**Lipid remodelling in mouse bone marrow-derived macrophages stimulated through TLR3 for 48 h**

Macrophages derived from wild-type mouse bone marrow were exposed for 48 h to a TLR3 ligand, or left untreated, and their lipids measured by shotgun lipidomics. TLR3 senses double-stranded RNA and, unlike most Toll-like receptors, signals through the adaptor TRIF instead of MyD88, producing a strong type I interferon response.

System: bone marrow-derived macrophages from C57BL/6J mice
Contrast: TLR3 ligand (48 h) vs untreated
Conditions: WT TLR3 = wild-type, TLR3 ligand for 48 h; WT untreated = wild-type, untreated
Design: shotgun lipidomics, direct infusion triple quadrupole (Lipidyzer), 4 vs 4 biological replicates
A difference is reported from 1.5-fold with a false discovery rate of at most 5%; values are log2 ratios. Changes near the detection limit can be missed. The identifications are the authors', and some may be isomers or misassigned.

Of 557 compounds tested, 364 were higher and 16 lower in “WT TLR3” than in “WT untreated”.

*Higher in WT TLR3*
Molecule	Log2 fold change	Same direction in	q
TG 22:6_33:1	+6.5	4/4	6e-13
CE 20:1	+6.3	4/4	3e-13
TG 18:1_40:1	+6.1	4/4	3e-12
CE 14:0	+6.0	4/4	4e-13
CE 22:1	+6.0	4/4	3e-13
TG 22:6_32:0	+6.0	4/4	7e-13
CE 20:2	+5.9	4/4	3e-13
TG 22:6_34:0	+5.9	4/4	5e-13
TG 18:0_38:6	+5.9	4/4	4e-12
CE 18:1	+5.8	4/4	2e-13
TG 18:0_40:6	+5.8	4/4	4e-13
TG 22:5_36:1	+5.8	4/4	4e-13
TG 22:6_36:1	+5.8	4/4	5e-13
TG 22:5_32:0	+5.8	4/4	7e-13
TG 18:1_40:5	+5.8	4/4	5e-13
CE 18:0	+5.8	4/4	3e-13
TG 16:0_40:1	+5.7	4/4	8e-13
TG 22:5_34:0	+5.7	4/4	7e-13
TG 18:0_40:7	+5.7	4/4	4e-12
TG 16:0_40:5	+5.6	4/4	4e-13
TG 18:1_40:4	+5.6	4/4	6e-13
TG 16:0_38:6	+5.6	4/4	3e-12
TG 14:0_33:1	+5.6	4/4	2e-12
TG 16:0_40:6	+5.6	4/4	6e-13
TG 22:4_34:0	+5.5	4/4	1e-12
TG 16:0_40:4	+5.5	4/4	8e-13
TG 14:0_35:1	+5.5	4/4	2e-12
TG 18:1_38:6	+5.5	4/4	8e-13
TG 22:6_34:1	+5.5	4/4	6e-13
TG 16:0_40:2	+5.4	4/4	9e-13
TG 20:1_30:0	+5.4	4/4	1e-11
TG 22:5_34:1	+5.4	4/4	6e-13
TG 18:1_40:6	+5.4	4/4	7e-13
TG 18:1_40:2	+5.4	4/4	6e-13
TG 18:0_38:5	+5.3	4/4	6e-13
TG 22:4_34:1	+5.3	4/4	8e-13
TG 16:0_40:7	+5.3	4/4	8e-13
TG 16:0_38:5	+5.3	4/4	8e-13
TG 14:0_38:2	+5.3	4/4	5e-12
TG 16:0_40:8	+5.3	4/4	1e-10
TG 16:0_31:1	+5.3	4/4	1e-12
TG 18:1_30:1	+5.2	4/4	2e-12
TG 14:0_32:1	+5.2	4/4	1e-11
TG 18:1_31:1	+5.2	4/4	7e-13
TG 16:0_33:2	+5.2	4/4	7e-13
CE 17:0	+5.1	4/4	5e-13
TG 20:4_32:0	+5.1	4/4	3e-12
TG 14:0_34:1	+5.1	4/4	8e-13
TG 14:0_32:0	+5.1	4/4	8e-13
TG 14:0_36:1	+5.1	4/4	6e-13
TG 18:1_40:7	+5.1	4/4	1e-12
TG 18:1_38:5	+5.1	4/4	7e-13
CE 22:5	+5.1	4/4	8e-13
TG 18:1_38:0	+5.1	4/4	6e-13
TG 16:0_38:4	+5.1	4/4	7e-13
TG 20:4_34:0	+5.0	4/4	1e-12
TG 14:0_36:2	+5.0	4/4	7e-13
TG 18:1_30:0	+5.0	4/4	8e-13
TG 18:1_31:0	+5.0	4/4	4e-13
TG 16:0_33:1	+5.0	4/4	3e-13
TG 22:5_36:2	+5.0	4/4	4e-12
TG 16:0_40:3	+5.0	4/4	8e-11
TG 22:6_36:2	+5.0	4/4	8e-13
TG 20:0_32:1	+5.0	4/4	4e-10
CE 24:1	+5.0	4/4	2e-12
CE 20:0	+5.0	4/4	8e-13
CE 15:0	+5.0	4/4	3e-12
TG 18:0_30:1	+5.0	4/4	2e-10
TG 14:0_34:0	+5.0	4/4	8e-13
TG 16:0_36:4	+4.9	4/4	2e-09
TG 18:1_38:4	+4.9	4/4	6e-13
TG 16:0_30:0	+4.9	4/4	1e-12
TG 14:0_34:2	+4.9	4/4	3e-12
TG 18:0_36:4	+4.9	4/4	3e-12
TG 16:0_36:3	+4.9	4/4	2e-12
TG 16:0_30:1	+4.9	4/4	1e-12
TG 18:0_38:4	+4.9	4/4	7e-13
TG 16:0_37:3	+4.9	4/4	3e-12
TG 20:1_32:1	+4.9	4/4	8e-13
TG 20:4_36:1	+4.9	4/4	8e-13
TG 20:0_36:2	+4.9	4/4	1e-12
TG 20:3_32:0	+4.9	4/4	3e-12
TG 18:0_36:3	+4.9	4/4	1e-12
TG 18:1_33:0	+4.8	4/4	3e-13
TG 16:0_31:0	+4.8	4/4	8e-13
TG 20:4_34:1	+4.8	4/4	3e-12
TG 20:2_32:0	+4.8	4/4	2e-12
TG 18:0_30:0	+4.8	4/4	8e-13
TG 18:0_33:1	+4.8	4/4	4e-13
TG 16:0_38:0	+4.8	4/4	1e-12
TG 18:1_37:0	+4.8	4/4	3e-11
TG 18:1_37:1	+4.8	4/4	7e-13
TG 20:2_32:1	+4.8	4/4	1e-10
TG 18:1_36:3	+4.8	4/4	8e-13
TG 18:1_38:3	+4.8	4/4	7e-13
CE 16:0	+4.8	4/4	6e-13
TG 18:2_32:0	+4.8	4/4	4e-12
TG 16:0_35:1	+4.8	4/4	3e-13
TG 16:0_38:3	+4.8	4/4	8e-13
TG 20:0_34:1	+4.8	4/4	2e-12
TG 18:1_35:0	+4.8	4/4	6e-13
TG 20:3_34:1	+4.8	4/4	4e-12
TG 20:1_36:3	+4.8	4/4	1e-11
TG 14:0_36:0	+4.7	4/4	7e-13
TG 20:4_38:2	+4.7	4/4	2e-11
TG 18:2_36:0	+4.7	4/4	2e-12
CE 20:3	+4.7	4/4	1e-12
TG 18:1_37:3	+4.7	4/4	1e-11
TG 18:2_35:1	+4.7	4/4	4e-10
TG 20:2_34:1	+4.7	4/4	8e-13
TG 20:0_32:0	+4.7	4/4	3e-12
TG 16:0_37:2	+4.7	4/4	7e-13
TG 18:0_31:0	+4.7	4/4	7e-13
TG 20:2_36:1	+4.7	4/4	8e-13
TG 20:3_36:2	+4.7	4/4	3e-12
TG 16:0_37:1	+4.7	4/4	8e-13
TG 16:0_32:2	+4.7	4/4	1e-11
TG 18:2_34:0	+4.6	4/4	2e-12
TG 18:1_33:1	+4.6	4/4	3e-13
TG 16:0_33:0	+4.6	4/4	5e-13
CE 22:2	+4.6	4/4	3e-11
TG 18:2_36:1	+4.6	4/4	1e-12
TG 18:1_38:7	+4.6	4/4	2e-11
TG 20:1_36:1	+4.6	4/4	4e-13
TG 20:2_34:0	+4.6	4/4	2e-12
TG 20:4_36:0	+4.6	4/4	1e-12
TG 15:0_36:1	+4.6	4/4	8e-13
TG 20:1_32:0	+4.6	4/4	7e-13
TG 16:0_38:2	+4.6	4/4	6e-13
TG 18:0_38:3	+4.6	4/4	7e-13
CE 22:4	+4.6	4/4	6e-12
TG 20:1_34:2	+4.6	4/4	3e-12
TG 15:0_34:1	+4.6	4/4	9e-13
TG 16:0_38:1	+4.6	4/4	6e-13
TG 16:0_37:0	+4.6	4/4	1e-12
TG 18:1_36:4	+4.5	4/4	1e-11
TG 18:1_37:2	+4.5	4/4	8e-13
TG 18:2_34:1	+4.5	4/4	4e-12
TG 18:0_33:0	+4.5	4/4	5e-13
TG 16:1_38:4	+4.5	4/4	1e-10
DG 20:0_20:0	+4.5	4/4	9e-13
TG 16:0_36:7	+4.5	4/4	6e-13
TG 18:0_35:1	+4.5	4/4	5e-13
TG 20:2_36:2	+4.5	4/4	8e-12
TG 20:4_36:2	+4.5	4/4	4e-12
TG 16:0_32:1	+4.5	4/4	1e-12
TG 20:3_34:0	+4.5	4/4	2e-12
TG 20:3_36:1	+4.5	4/4	2e-12
TG 18:0_38:2	+4.5	4/4	6e-13
TG 15:0_34:0	+4.5	4/4	5e-12
TG 16:0_35:0	+4.5	4/4	4e-13
TG 20:1_36:2	+4.5	4/4	8e-13
TG 16:0_34:3	+4.5	4/4	4e-09
TG 20:1_34:1	+4.5	4/4	5e-13
TG 15:0_32:0	+4.5	4/4	5e-11
TG 16:1_30:0	+4.4	4/4	4e-09
TG 17:0_36:2	+4.4	4/4	3e-12
TG 18:0_32:2	+4.4	4/4	3e-12
TG 18:1_37:4	+4.4	4/4	2e-12
TG 18:0_32:1	+4.4	4/4	8e-13
TG 18:1_38:2	+4.4	4/4	6e-13
TG 18:2_36:2	+4.4	4/4	1e-12
TG 18:1_32:1	+4.4	4/4	8e-13
TG 18:1_32:2	+4.4	4/4	9e-12
TG 16:0_36:2	+4.3	4/4	8e-13
TG 18:0_34:2	+4.3	4/4	1e-12
TG 16:1_36:3	+4.3	4/4	1e-10
TG 18:1_34:3	+4.3	4/4	2e-09
TG 18:0_36:2	+4.3	4/4	6e-13
CE 16:1	+4.3	4/4	8e-13
TG 20:2_34:2	+4.3	4/4	1e-09
TG 20:1_34:0	+4.3	4/4	6e-13
TG 18:1_35:1	+4.3	4/4	5e-13
TG 18:1_36:1	+4.3	4/4	6e-13
TG 17:0_36:1	+4.3	4/4	2e-12
TG 16:1_38:3	+4.3	4/4	2e-09
TG 16:1_33:1	+4.3	4/4	1e-11
TG 16:0_35:2	+4.2	4/4	4e-13
TG 17:0_32:1	+4.2	4/4	2e-12
TG 17:0_34:1	+4.2	4/4	8e-13
TG 17:0_34:0	+4.2	4/4	4e-12
TG 16:1_33:0	+4.2	4/4	1e-12
CE 22:6	+4.2	4/4	6e-13
TG 17:0_32:0	+4.2	4/4	8e-12
TG 18:1_32:0	+4.2	4/4	1e-12
TG 18:1_36:2	+4.2	4/4	7e-13
TG 15:0_36:2	+4.2	4/4	9e-12
TG 16:0_36:1	+4.2	4/4	7e-13
TG 18:1_36:0	+4.2	4/4	7e-13
TG 16:1_35:2	+4.1	4/4	6e-11
TG 16:1_35:1	+4.1	4/4	2e-12
TG 16:0_34:2	+4.1	4/4	4e-12
TG 18:1_34:1	+4.1	4/4	8e-13
TG 16:0_34:1	+4.1	4/4	2e-12
TG 22:4_36:2	+4.1	4/4	2e-12
TG 16:1_38:2	+4.1	4/4	1e-11
TG 16:0_32:0	+4.0	4/4	3e-12
TG 18:0_36:1	+4.0	4/4	6e-13
TG 16:1_32:1	+4.0	4/4	2e-11
TG 18:0_34:1	+4.0	4/4	8e-13
TG 18:1_34:0	+4.0	4/4	8e-13
TG 18:1_34:2	+4.0	4/4	3e-12
CE 20:5	+4.0	4/4	1e-11
TG 17:0_34:2	+4.0	4/4	4e-09
TG 16:1_31:0	+4.0	4/4	5e-11
TG 15:0_34:2	+4.0	4/4	2e-09
CE 24:0	+4.0	4/4	3e-11
CE 18:2	+3.9	4/4	1e-12
TG 16:1_36:7	+3.9	4/4	3e-09
TG 16:1_36:1	+3.9	4/4	3e-12
TG 18:0_32:0	+3.9	4/4	2e-12
TG 18:0_36:0	+3.9	4/4	1e-12
TG 16:1_32:0	+3.9	4/4	2e-11
TG 16:0_36:0	+3.9	4/4	1e-12
TG 18:2_34:2	+3.9	4/4	2e-08
TG 16:1_34:1	+3.8	4/4	5e-12
TG 16:1_36:2	+3.8	4/4	3e-12
TG 16:0_34:0	+3.8	4/4	2e-12
TG 16:1_34:0	+3.7	4/4	8e-12
TG 16:1_34:2	+3.7	4/4	4e-11
TG 18:0_34:0	+3.7	4/4	8e-13
TG 16:1_36:0	+3.6	4/4	3e-11
TG 20:4_38:3	+3.6	4/4	6e-08
TG 20:5_36:2	+3.6	4/4	1e-10
TG 14:1_36:1	+3.3	4/4	7e-11
TG 15:0_40:7	+3.3	4/4	4e-11
TG 17:0_30:0	+3.2	4/4	2e-10
TG 20:4_38:5	+3.0	4/4	5e-07
TG 20:4_38:4	+3.0	4/4	7e-10
CE 20:4	+2.9	4/4	7e-11
CE 18:3	+2.6	4/4	6e-09
PC 14:0/22:5	+1.9	4/4	1e-08
PC 14:0/20:1	+1.8	4/4	2e-08
PC 14:0/20:4	+1.8	4/4	3e-10
Cer 18:1;O2/26:1	+1.7	4/4	1e-08
PC 16:0/22:4	+1.7	4/4	5e-10
TG 20:4_36:4	+1.6	4/4	8e-08
TG 18:2_35:2	+1.6	4/4	7e-09
PC 18:0/22:4	+1.6	4/4	1e-09
Cer 18:1;O2/24:1	+1.6	4/4	2e-11
PC 18:0/20:0	+1.6	4/4	7e-10
DG 18:0_22:6	+1.5	4/4	1e-07
PC 16:0/20:1	+1.5	4/4	1e-10
DG 18:1_22:5	+1.5	4/4	4e-07
PC 16:0/22:5	+1.4	4/4	3e-10
Cer 18:0;O2/22:0	+1.4	4/4	4e-08
PE 18:0/22:5	+1.4	4/4	3e-07
Cer 18:0;O2/24:1	+1.4	4/4	1e-08
PC 14:0/20:3	+1.4	4/4	1e-09
Cer 18:1;O2/24:0	+1.4	4/4	5e-11
PE 18:0/22:4	+1.4	4/4	1e-09
Cer 18:0;O2/24:0	+1.4	4/4	2e-08
DG 16:0_22:5	+1.3	4/4	2e-06
PC 14:0/18:2	+1.3	4/4	4e-09
Hex2Cer 16:0	+1.3	4/4	2e-08
PC 18:1/22:4	+1.3	4/4	6e-09
PC 16:0/22:6	+1.3	4/4	3e-10
PC 17:0/18:1	+1.3	4/4	1e-09
PC 18:0/22:6	+1.3	4/4	1e-09
PC 18:0/22:5	+1.3	4/4	6e-09
PC 17:0/20:3	+1.3	3/3	3e-05
FA 14:1	+1.3	4/4	2e-07
Cer 18:1;O2/22:0	+1.3	4/4	1e-09
FA 20:0	+1.2	4/4	2e-09
PC 20:0/18:1	+1.2	4/4	2e-08
FA 15:0	+1.2	4/4	9e-10
PC 17:0/18:2	+1.2	4/4	2e-06
DG 16:0_22:6	+1.2	4/4	1e-06
FA 14:0	+1.2	4/4	6e-10
DG 18:1_20:1	+1.2	4/4	3e-07
Hex2Cer 24:1	+1.2	4/4	5e-07
FA 20:1	+1.2	4/4	1e-09
PC 17:0/20:4	+1.1	4/4	3e-06
PC 15:0/18:1	+1.1	4/4	8e-09
PC 16:0/14:1	+1.1	4/4	7e-07
DG 14:0_18:1	+1.1	4/4	1e-07
PE 18:0/22:6	+1.1	4/4	3e-07
PC 14:0/18:1	+1.1	4/4	5e-09
DG 15:0_18:1	+1.1	4/4	8e-05
PC 18:0/18:2	+1.1	4/4	1e-09
PE P-18:0/22:6	+1.1	4/4	6e-07
PC 16:0/20:4	+1.1	4/4	1e-10
DG 16:0_18:0	+1.1	4/4	1e-07
FA 22:1	+1.1	4/4	2e-08
PC 18:0/20:4	+1.0	4/4	3e-10
PC 18:1/20:1	+1.0	4/4	1e-08
DG 14:0_16:0	+1.0	4/4	8e-07
Cer 18:0;O2/16:0	+1.0	4/4	5e-07
PE 17:0/22:5	+1.0	4/4	5e-07
DG 18:1_22:6	+1.0	4/4	3e-06
Cer 18:1;O2/22:1	+1.0	4/4	8e-07
Cer 18:1;O2/16:0	+1.0	4/4	5e-09
PC 16:0/18:2	+1.0	4/4	3e-10
PC 18:2/20:1	+1.0	4/4	4e-07
PC 18:1/22:5	+1.0	4/4	6e-07
TG 12:0_24:0	+0.9	4/4	0.005
FA 12:0	+0.9	4/4	1e-07
PC 20:0/16:1	+0.9	4/4	1e-05
FA 17:0	+0.9	4/4	1e-08
PE P-18:0/22:5	+0.9	4/4	8e-06
Hex2Cer 22:0	+0.9	4/4	0.0002
HexCer with a 24:1 acyl chain	+0.9	4/4	1e-08
PE 17:0/22:4	+0.9	4/4	0.0005
PC 18:0/18:1	+0.9	4/4	3e-09
PC 18:0/14:0	+0.9	4/4	1e-07
Cer 18:1;O2/20:0	+0.9	4/4	4e-06
PE 17:0/22:6	+0.9	4/4	1e-05
Hex2Cer 24:0	+0.9	4/4	2e-06
FA 18:4	+0.9	4/4	1e-05
PE 18:0/18:0	+0.9	4/4	2e-07
PE P-18:0/22:4	+0.9	4/4	3e-07
PC 18:1/14:1	+0.8	4/4	9e-05
PC 18:0/18:0	+0.8	4/4	1e-07
DG 18:0_18:1	+0.8	4/4	4e-07
PC 16:0/18:1	+0.8	4/4	1e-09
PC 18:0/20:1	+0.8	4/4	1e-06
PE P-16:0/22:6	+0.8	4/4	2e-05
PC 16:0/20:3	+0.8	4/4	1e-08
PE O-18:0/22:6	+0.8	4/4	4e-05
PE O-18:0/22:4	+0.8	4/4	7e-06
PC 16:0/20:5	+0.8	4/4	0.001
FA 20:5	+0.8	4/4	9e-07
PC 18:0/20:5	+0.8	4/4	2e-05
FA 18:0	+0.8	4/4	1e-08
FA 24:1	+0.8	4/4	2e-07
FA 22:2	+0.8	4/4	6e-06
PC 16:0/12:0	+0.8	4/4	0.0001
FA 16:0	+0.8	4/4	4e-09
PC 16:0/20:2	+0.7	4/4	5e-07
PC 14:0/14:0	+0.7	4/4	0.0001
PE O-18:0/22:5	+0.7	4/4	0.0001
FA 24:0	+0.7	4/4	5e-07
FA 20:4	+0.7	4/4	1e-08
PC 18:1/22:6	+0.7	4/4	8e-07
FA 22:0	+0.7	4/4	4e-07
PC 18:1/20:4	+0.7	4/4	4e-08
DG 16:0_20:4	+0.7	4/4	0.0005
PC 18:0/20:3	+0.7	4/4	3e-07
PE 16:0/22:6	+0.7	4/4	0.0001
LPE 22:5	+0.7	4/4	0.001
FA 20:2	+0.7	4/4	4e-07
PE 18:0/18:2	+0.7	4/4	7e-06
DG 16:0_18:2	+0.7	4/4	3e-05
PC 18:0/16:1	+0.7	4/4	6e-07
PE P-18:0/20:4	+0.7	4/4	2e-06
PE 17:0/18:2	+0.7	2/2	0.02
PC 16:0/18:0	+0.7	4/4	5e-08
Cer 18:1;O2/18:0	+0.7	4/4	4e-05
PC 18:1/20:5	+0.7	4/4	0.0005
PE 18:0/17:0	+0.7	4/4	3e-05
PE O-16:0/22:6	+0.7	4/4	0.0005
PE 18:2/22:5	+0.6	4/4	0.002
FA 18:3	+0.6	4/4	3e-05
DG 16:0_18:1	+0.6	4/4	2e-06
DG 16:0_16:0	+0.6	4/4	9e-05
DG 16:0_20:3	+0.6	4/4	0.0008
PE 18:2/22:4	+0.6	4/4	0.0006
DG 18:0_18:2	+0.6	4/4	0.0003
PE P-18:1/22:6	+0.6	4/4	0.0001
PE O-18:0/18:2	+0.6	4/4	0.0002
FA 22:5	+0.6	4/4	5e-07
PC 18:1/18:2	+0.6	4/4	1e-07
Cer 18:1;O2/14:0	+0.6	2/2	0.01
PE 17:0/20:4	+0.6	4/4	0.0003

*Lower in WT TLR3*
Compound	Log2 fold change	Same direction in	q
PE P-16:0/16:0	-2.0	4/4	7e-11
PE P-18:1/16:0	-1.5	4/4	1e-10
PE P-18:0/16:0	-1.3	4/4	2e-10
PE P-18:1/16:1	-1.2	4/4	2e-08
PE O-16:0/16:0	-1.1	4/4	6e-06
PE O-18:0/16:0	-1.0	4/4	9e-07
PE 18:1/20:2	-1.0	4/4	1e-06
PE P-16:0/16:1	-0.9	4/4	7e-08
PE 18:1/18:1	-0.9	4/4	3e-08
PE O-16:0/16:1	-0.8	4/4	6e-06
LPE 18:1	-0.8	4/4	2e-06
PE P-18:1/18:3	-0.7	4/4	0.003
PE 18:1/20:3	-0.7	4/4	2e-05
PE 18:1/18:2	-0.6	4/4	9e-05
PE 16:0/16:1	-0.6	4/4	5e-06
PC 16:0/16:0	-0.6	4/4	1e-07

Cholesteryl esters and triacylglycerols increase most strongly, many of the triacylglycerols containing docosahexaenoic (22:6) or docosapentaenoic (22:5) chains. Decreases concentrate in ether-linked phosphatidylethanolamines with 16:0 or 16:1 chains and in some diacyl PE species.